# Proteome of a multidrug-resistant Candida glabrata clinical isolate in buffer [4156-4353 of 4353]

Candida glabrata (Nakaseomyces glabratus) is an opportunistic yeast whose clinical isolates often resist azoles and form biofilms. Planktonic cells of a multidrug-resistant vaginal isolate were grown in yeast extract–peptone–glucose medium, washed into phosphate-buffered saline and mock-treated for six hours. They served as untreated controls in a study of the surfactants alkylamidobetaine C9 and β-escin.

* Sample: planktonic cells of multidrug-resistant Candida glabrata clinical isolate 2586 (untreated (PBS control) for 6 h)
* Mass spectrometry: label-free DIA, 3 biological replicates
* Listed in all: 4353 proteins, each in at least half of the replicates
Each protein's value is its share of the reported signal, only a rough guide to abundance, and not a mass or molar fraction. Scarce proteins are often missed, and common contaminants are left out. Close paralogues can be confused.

* CAGL0K01507g (G protein-coupled receptor GPR1); 0.52 ppm
* EFG2 (HTH APSES-type domain-containing protein); 0.52 ppm
* CAGL0J06248g (Anaphase-promoting complex subunit 1 beta-sandwich domain-containing protein); 0.52 ppm
* CAGL0J04774g (Uncharacterized protein); 0.52 ppm
* CAGL0K03179g (Membrane protein PTM1); 0.52 ppm
* CAGL0B01859g (Anaphase-promoting complex subunit 4 long domain-containing protein); 0.51 ppm
* CAGL0D02018g (DASH complex subunit HSK3); 0.51 ppm
* CAGL0K07337g (30 kDa heat shock protein); 0.5 ppm
* CAGL0H03839g (Putative mitochondrial carrier protein PET8); 0.49 ppm
* CAGL0J10626g (Golgi pH regulator); 0.49 ppm
* PIF1 (ATP-dependent DNA helicase PIF1); 0.49 ppm
* CAGL0C01727g (UDP-N-acetylglucosamine--dolichyl-phosphate N-acetylglucosaminephosphotransferase); 0.49 ppm
* CTF13 (Centromere DNA-binding protein complex CBF3 subunit C); 0.49 ppm
* CAGL0H02299g (Uncharacterized protein); 0.48 ppm
* CAGL0L10428g (G1-specific transcription factors activator MSA1); 0.48 ppm
* CAGL0J08437g (Phosphatidic acid phosphatase type 2/haloperoxidase domain-containing protein); 0.48 ppm
* CAGL0I08789g (Pseudouridine synthase RsuA/RluA-like domain-containing protein); 0.47 ppm
* CAGL0D00242g (Calnexin-like protein); 0.47 ppm
* CAGL0M02167g (Uncharacterized protein); 0.46 ppm
* CAGL0L11726g (DNA repair protein RAD4); 0.46 ppm
* CAGL0L10384g (Zinc finger PHD-type domain-containing protein); 0.46 ppm
* CAGL0B00374g (Antisense of depressing factor protein 1); 0.46 ppm
* CAGL0G07755g (Telomere length regulation protein conserved domain-containing protein); 0.45 ppm
* CAGL0L10043g (Protein MTH1); 0.45 ppm
* CAGL0F01771g (alpha-1,2-Mannosidase); 0.45 ppm
* CAGL0J07216g (DNA damage checkpoint control protein RAD17); 0.45 ppm
* CEP3 (Zn(2)-C6 fungal-type domain-containing protein); 0.45 ppm
* CAGL0H00913g (C-CAP/cofactor C-like domain-containing protein); 0.44 ppm
* CAGL0M01078g (Ethionine resistance-conferring protein 1); 0.44 ppm
* GEP5 (Genetic interactor of prohibitin 5, mitochondrial); 0.44 ppm
* CAGL0K09130g (Uncharacterized protein); 0.43 ppm
* CAGL0J02156g (BTB domain-containing protein); 0.42 ppm
* PEX2 (RING-type E3 ubiquitin transferase (cysteine targeting)); 0.42 ppm
* DAD4 (DASH complex subunit DAD4); 0.41 ppm
* DYN3 (Cytoplasmic dynein intermediate light chain DYN3); 0.41 ppm
* CAGL0G05467g (Uncharacterized protein); 0.41 ppm
* CPA1 (Carbamoyl phosphate synthase arginine-specific small chain); 0.41 ppm
* CAGL0C04719g (Vacuolar protein-sorting-associated protein 25); 0.41 ppm
* FTH1 (Iron transporter FTH1); 0.41 ppm
* CAGL0J02002g (Mitochondrial nicotinamide adenine dinucleotide transporter 1); 0.41 ppm
* CAGL0M11682g (Potassium channel tetramerisation-type BTB domain-containing protein); 0.4 ppm
* ATG22 (Autophagy-related protein 22); 0.4 ppm
* CAGL0K07117g (K Homology domain-containing protein); 0.4 ppm
* CSM2 (Chromosome segregation in meiosis protein 2); 0.4 ppm
* CAGL0L07766g (Ammonia transport outward protein 2); 0.39 ppm
* CAGL0I04328g (ATP synthase subunit epsilon, mitochondrial); 0.39 ppm
* APQ12 (APQ12); 0.39 ppm
* CAGL0M00682g (Phosphotransferase); 0.39 ppm
* SGF11 (SAGA-associated factor 11); 0.39 ppm
* NTG1 (Endonuclease III homolog); 0.38 ppm
* PEX4 (Ubiquitin-conjugating enzyme E2-21 kDa); 0.38 ppm
* CAGL0L12716g (Elongin-C); 0.38 ppm
* CAGL0K02981g (N-alpha-acetyltransferase 40); 0.38 ppm
* OYE2 (NADH:flavin oxidoreductase/NADH oxidase N-terminal domain-containing protein); 0.38 ppm
* CAGL0I02288g (Cdc23 domain-containing protein); 0.38 ppm
* CAGL0D01210g (Aspartate racemase); 0.37 ppm
* CAGL0C02255g (XPG-I domain-containing protein); 0.37 ppm
* VIK1 (Spindle pole body-associated protein Vik1/Cik1 microtubule binding domain-containing protein); 0.37 ppm
* CAGL0G04565g (Uncharacterized protein); 0.36 ppm
* CAGL0B02673g (Central kinetochore subunit CHL4); 0.36 ppm
* CAGL0M00264g (Ubiquitin-conjugating enzyme E2C-binding protein); 0.36 ppm
* CAGL0K12254g (Vacuolar import and degradation protein 24); 0.36 ppm
* RAD59 (DNA repair protein RAD59); 0.36 ppm
* CAGL0F05973g (M-phase inducer phosphatase); 0.36 ppm
* SHU2 (Suppressor of hydroxyurea sensitivity protein 2); 0.36 ppm
* CAGL0E02431g (DNA topoisomerase I); 0.35 ppm
* CAGL0C03553g (COX3 mRNA-specific translational activator PET494); 0.35 ppm
* ALG14 (UDP-N-acetylglucosamine transferase subunit ALG14); 0.35 ppm
* CAGL0K00627g (Sugar phosphate transporter domain-containing protein); 0.35 ppm
* PHO80 (PHO85 cyclin PHO80); 0.35 ppm
* CSN9 (COP9 signalosome complex subunit 9); 0.35 ppm
* COX10 (Protoheme IX farnesyltransferase, mitochondrial); 0.35 ppm
* CCZ1 (Vacuolar fusion protein CCZ1); 0.34 ppm
* CAGL0I03344g (RanBP2-type domain-containing protein); 0.34 ppm
* CAGL0K09262g (RWD domain-containing protein); 0.34 ppm
* CAGL0J11638g (Serine/threonine-protein kinase); 0.34 ppm
* CAGL0L09207g (STAS domain-containing protein); 0.34 ppm
* MDM32 (Mitochondrial distribution and morphology protein 32); 0.33 ppm
* CAGL0L10626g (Spindle pole body-associated protein Vik1/Cik1 microtubule binding domain-containing protein); 0.33 ppm
* CAGL0D06710g (Uncharacterized protein); 0.33 ppm
* CAGL0L06710g (Vacuolar amino acid transporter YPQ3); 0.33 ppm
* CAGL0A01177g (Phosphoinositide phospholipase C); 0.33 ppm
* CAGL0H07733g (A to I editase domain-containing protein); 0.33 ppm
* CAGL0F07997g (Kelch repeat-containing protein 1); 0.32 ppm
* CAGL0C03487g (Cell division control protein 50); 0.32 ppm
* CAGL0L09779g (Uncharacterized protein); 0.31 ppm
* CAGL0K08734g (DUF1746 domain-containing protein); 0.31 ppm
* CAGL0I04224g (DNA helicase); 0.3 ppm
* SWT21 (Protein SWT21); 0.29 ppm
* CAGL0F02871g (EXS domain-containing protein); 0.29 ppm
* QDR2 (Multidrug transporter QDR2); 0.29 ppm
* CAGL0A02134g (Uncharacterized protein); 0.28 ppm
* CAGL0K07458g (non-specific serine/threonine protein kinase); 0.28 ppm
* CAGL0B02057g (Uncharacterized protein); 0.28 ppm
* ATG5 (Autophagy protein 5); 0.27 ppm
* MGT1 (Methylated-DNA--protein-cysteine methyltransferase); 0.27 ppm
* CAGL0M03971g (F-box domain-containing protein); 0.27 ppm
* PFA3 (Palmitoyltransferase PFA3); 0.27 ppm
* CAGL0B05049g (ATP-dependent helicase IRC20); 0.26 ppm
* CAGL0K04103g (Phosphatidic acid phosphatase type 2/haloperoxidase domain-containing protein); 0.26 ppm
* CAGL0G07579g (C2 domain-containing protein); 0.26 ppm
* CAGL0K02695g (Uncharacterized protein); 0.26 ppm
* ATP22 (Mitochondrial translation factor ATP22); 0.26 ppm
* MDM34 (Mitochondrial distribution and morphology protein 34); 0.26 ppm
* CAGL0G06468g (Protein ECM3); 0.25 ppm
* CAGL0I07689g (Vacuolar amino acid transporter YPQ3); 0.25 ppm
* CAGL0F05511g (SET domain-containing protein); 0.25 ppm
* SHE2 (SWI5-dependent HO expression protein 2); 0.25 ppm
* CAGL0G08470g (DNA topoisomerase); 0.25 ppm
* CAGL0K08712g (Uncharacterized protein); 0.25 ppm
* LCD1 (DNA damage checkpoint protein LCD1); 0.25 ppm
* CAGL0M04235g (Anaphase-promoting complex subunit 2); 0.25 ppm
* CAGL0D04510g (Protein FMP27, mitochondrial); 0.25 ppm
* CAGL0H08888g (ML-like domain-containing protein); 0.25 ppm
* CAGL0H03399g (Choline transport protein); 0.24 ppm
* CAGL0H07799g (DOC domain-containing protein); 0.24 ppm
* CAGL0G08910g (Mitochondrial FAD carrier protein FLX1); 0.24 ppm
* CAGL0D04642g (Uncharacterized protein); 0.24 ppm
* CAGL0F05797g (Sister chromatid cohesion protein); 0.24 ppm
* CAGL0G05181g (RTR1-type domain-containing protein); 0.23 ppm
* CAGL0M08272g (Amino acid permease/ SLC12A domain-containing protein); 0.23 ppm
* CAGL0K04411g (UDENN FLCN/SMCR8-type domain-containing protein); 0.23 ppm
* CAGL0B04191g (TLC domain-containing protein); 0.23 ppm
* LTE1 (Guanine nucleotide exchange factor LTE1); 0.22 ppm
* CAGL0G06820g (Protein PET130); 0.21 ppm
* REX3 (RNA exonuclease 3); 0.21 ppm
* CAGL0E05940g (ML-like domain-containing protein); 0.21 ppm
* LIG4 (DNA ligase 4); 0.2 ppm
* CAGL0I06853g (Endoplasmic reticulum membrane protein 65); 0.19 ppm
* CAGL0K08932g (Aprataxin C2HE/C2H2/C2HC zinc finger domain-containing protein); 0.19 ppm
* CAGL0I03894g (ditrans,polycis-polyprenyl diphosphate synthase [(2E,6E)-farnesyldiphosphate specific]); 0.19 ppm
* CAGL0G05588g (Telomeric single stranded DNA binding POT1/Cdc13 domain-containing protein); 0.19 ppm
* CAGL0G02563g (Ubiquitin carboxyl-terminal hydrolase); 0.18 ppm
* CAGL0M07942g (FAD-binding FR-type domain-containing protein); 0.18 ppm
* CAGL0B01595g (F-box domain-containing protein); 0.17 ppm
* CAGL0F03817g (AB hydrolase-1 domain-containing protein); 0.17 ppm
* MRS2 (Mitochondrial inner membrane magnesium transporter MRS2); 0.17 ppm
* CAGL0K04521g (Mitochondrial inner membrane protein COX18); 0.17 ppm
* CAGL0F07359g (Uncharacterized protein); 0.17 ppm
* CAGL0K05577g (Uncharacterized protein); 0.17 ppm
* CAGL0L03410g (BRCT domain-containing protein); 0.17 ppm
* CAGL0D06154g (Uncharacterized protein); 0.16 ppm
* SYM1 (Protein SYM1); 0.16 ppm
* MAR1 (Transcription factor MAR1); 0.16 ppm
* CSE4 (Histone H3-like centromeric protein CSE4); 0.15 ppm
* CAGL0M11594g (tRNA-splicing endonuclease subunit Sen2); 0.15 ppm
* CAGL0K09152g (Oxidoreductase ENV9); 0.15 ppm
* CAGL0K00693g (Protein kinase domain-containing protein); 0.15 ppm
* CAGL0H00440g (Major facilitator superfamily (MFS) profile domain-containing protein); 0.15 ppm
* KRE29 (Uncharacterized protein); 0.14 ppm
* CAGL0J08481g (Uncharacterized protein); 0.13 ppm
* CAGL0M07766g (Uncharacterized protein); 0.13 ppm
* CAGL0D05148g (Uncharacterized protein); 0.13 ppm
* CAGL0I06028g (F-box domain-containing protein); 0.13 ppm
* CAGL0A01606g (Homologous-pairing protein 2 winged helix domain-containing protein); 0.12 ppm
* CAGL0J04884g (UBX domain-containing protein); 0.12 ppm
* CAGL0J09482g (RecQ mediated genome instability protein 1 OB-fold domain-containing protein); 0.12 ppm
* CAGL0M08426g (Major facilitator superfamily (MFS) profile domain-containing protein); 0.12 ppm
* CAGL0D04620g (Uncharacterized protein); 0.12 ppm
* CAGL0H05247g (37S ribosomal protein S35, mitochondrial); 0.12 ppm
* PUS5 (21S rRNA pseudouridine(2819) synthase); 0.12 ppm
* CAGL0L05742g (Mitochondrial RNA-splicing protein MRS3); 0.12 ppm
* CAGL0D04686g (Uncharacterized protein); 0.12 ppm
* RRG7 (Required for respiratory growth protein 7, mitochondrial); 0.12 ppm
* IPL1 (Aurora kinase); 0.12 ppm
* CAGL0D01430g (histone deacetylase); 0.11 ppm
* CTH2 (C3H1-type domain-containing protein); 0.11 ppm
* EME1 (Crossover junction endonuclease EME1); 0.11 ppm
* ZAP1 (C2H2-type domain-containing protein); 0.11 ppm
* CAGL0F03619g (CAP-Gly domain-containing protein); 0.11 ppm
* CAGL0E02893g (RNA polymerase I-specific transcription initiation factor RRN6); 0.1 ppm
* CAGL0G07128g (Non-structural maintenance of chromosome element 5); 0.1 ppm
* CAGL0L09999g (Increased recombination centers protein 23); 0.1 ppm
* CAGL0M06611g (Amino acid transporter transmembrane domain-containing protein); 0.099 ppm
* SNF3 (Major facilitator superfamily (MFS) profile domain-containing protein); 0.096 ppm
* CAGL0A00165g (Uncharacterized protein); 0.095 ppm
* CAGL0I08811g (Uncharacterized protein); 0.095 ppm
* CAGL0I06710g (MAU2 chromatid cohesion factor-like protein); 0.095 ppm
* CAGL0M11726g (Covalently bound cell wall protein 22); 0.091 ppm
* CAGL0D03960g (Brl1/Brr6 domain-containing protein); 0.091 ppm
* CAGL0K09108g (Anaphase-promoting complex subunit 5); 0.089 ppm
* CAGL0K06083g (Uncharacterized protein); 0.087 ppm
* CAGL0K08294g (Dynein heavy chain, cytoplasmic); 0.085 ppm
* CAGL0M07183g (Mitochondrial distribution and morphology protein 31); 0.085 ppm
* CAGL0H09702g (CAP-Gly domain-containing protein); 0.081 ppm
* VRG4 (GDP-mannose transporter); 0.08 ppm
* CAGL0M05203g (RNA polymerase I-specific transcription initiation factor RRN3); 0.08 ppm
* CAGL0C03916g (Alpha-1,3-mannosyltransferase MNT3); 0.072 ppm
* CAGL0F00913g (non-specific serine/threonine protein kinase); 0.072 ppm
* CAGL0I03564g (Uncharacterized protein); 0.065 ppm
* CAGL0I01672g (HECT-type E3 ubiquitin transferase); 0.062 ppm
* STE12B (Uncharacterized protein); 0.057 ppm
* CAGL0G06116g (WLM domain-containing protein); 0.052 ppm
* CAGL0L10252g (Anaphase spindle elongation protein); 0.05 ppm
* CAGL0M01958g (DNA repair and recombination protein RDH54); 0.042 ppm
* CAGL0M11528g (Anaphase-promoting complex subunit 9); 0.036 ppm
* CAGL0K08228g (Uncharacterized protein); 0.035 ppm
* CAGL0F07271g (DNA replication regulator SLD3); 0.025 ppm